Pseudomonas aeruginosa rpsD, Small ribosomal subunit protein uS4

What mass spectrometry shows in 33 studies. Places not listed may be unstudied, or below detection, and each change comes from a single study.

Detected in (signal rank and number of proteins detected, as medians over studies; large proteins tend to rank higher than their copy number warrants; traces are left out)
cultured cells (Pseudomonas aeruginosa with Pseudomonas phage phiKZ) [no. 11 of 3000 (2 studies, 7 to 15)]
intracellular in epithelial cells (Pseudomonas aeruginosa with Homo sapiens) [no. 40 of 4200 (1 study)]
cultured cells [no. 37 of 2400 (23 studies, middle half 22 to 67)]
cultured cells (Pseudomonas aeruginosa with Pseudomonas phage WCHPA-P1) [no. 110 of 3400 (1 study)]
pellicle biofilm [no. 970 of 1800 (1 study)]

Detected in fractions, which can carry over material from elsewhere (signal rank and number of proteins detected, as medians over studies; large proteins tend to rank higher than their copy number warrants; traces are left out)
cultured cells, polyphosphate granule-enriched pellet [no. 4 of 720 (1 study)]
cultured cells, membranes [no. 28 of 3600 (1 study)]
cultured cells, soluble fraction [no. 51 of 2200 (1 study)]
cultured cells, extracellular vesicles [no. 46 of 1500 (2 studies, 44 to 47)]
cultured cells, cell surface [no. 51 of 930 (1 study)]
cultured cells, culture medium [no. 77 of 520 (2 studies, 67 to 87)]

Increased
oxaborole-resistant mutant 10 vs wild type, in Pseudomonas aeruginosa cultured in LB medium to early stationary phase: 1.8x (n=4)
oxaborole-resistant mutant 11 vs wild type, in Pseudomonas aeruginosa cultured in LB medium to early stationary phase: 1.8x (n=4)
nutrient-replete growth vs 48 h nitrogen starvation, in Pseudomonas aeruginosa UCBPP-PA14 cells in MOPS minimal medium: 3.6x (n=4)

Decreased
6 h vs 1 h of growth, in Pseudomonas aeruginosa PA14 liquid cultures: 2.2x (n=4)
10 h vs 1 h of growth, in Pseudomonas aeruginosa PA14 liquid cultures: 2.6x (n=4)